**Zea mays NFR, NADH-cytochrome b5 reductase [Q9ZPN0]**

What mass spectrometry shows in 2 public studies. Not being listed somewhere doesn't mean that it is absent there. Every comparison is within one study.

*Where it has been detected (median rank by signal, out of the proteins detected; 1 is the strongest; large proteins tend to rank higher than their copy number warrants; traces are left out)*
- root (Zea mays with Herbaspirillum seropedicae)  #390 of 1000 (1 study)
- root  #560 of 1000 (1 study)
- leaf  #720 of 1500 (1 study)

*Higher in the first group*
- PEG osmotic stress vs control in tolerant line, in leaves of popcorn maize seedlings of the osmotic-tolerant inbred line 1824-2: 1.6× (n=3)
- PEG osmotic stress vs control in sensitive line, in leaves of popcorn maize seedlings of the osmotic-sensitive inbred line 1877-3: 1.8× (n=3)
- Herbaspirillum seropedicae HRC54 inoculation vs uninoculated, in roots of maize seedlings (var. Dekalb 7815) grown in CaCl2 solution: 1.9× (n=3)